## LOC100284349 – Ribosomal protein L15 in Zea mays

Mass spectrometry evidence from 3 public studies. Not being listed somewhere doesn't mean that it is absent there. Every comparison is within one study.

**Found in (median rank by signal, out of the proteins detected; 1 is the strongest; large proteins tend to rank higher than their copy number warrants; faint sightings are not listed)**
- root [#66 of 1000 (2 studies, 31 to 100)]
- leaf [#210 of 1500 (1 study)]
- root (Zea mays with Herbaspirillum seropedicae) [#220 of 1000 (1 study)]